**LOC100278319 (Cell division control protein 48 homolog D) in Zea mays**

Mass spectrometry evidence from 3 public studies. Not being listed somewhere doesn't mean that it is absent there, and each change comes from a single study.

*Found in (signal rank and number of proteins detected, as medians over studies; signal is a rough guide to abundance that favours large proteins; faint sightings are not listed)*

- embryo — no. 540 of 1700 (1 study)
- leaf — no. 620 of 1500 (1 study)
- root — no. 1100 of 3200 (2 studies, 260 to 1900)
- callus — no. 860 of 1400 (1 study)

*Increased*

- PEG osmotic stress vs control in tolerant line [leaves of popcorn maize seedlings of the osmotic-tolerant inbred line 1824-2]: 2.5x (n=3)
- PEG osmotic stress vs control in sensitive line [leaves of popcorn maize seedlings of the osmotic-sensitive inbred line 1877-3]: quantified only in Sensitive PEG (n=3)

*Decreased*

- callus induced from immature embryo (one month) vs immature embryo [callus induced in culture from immature zygotic embryos of maize Tuxpeño VS-535 vs immature zygotic embryos of maize Tuxpeño VS-535]: 1.8x (n=3)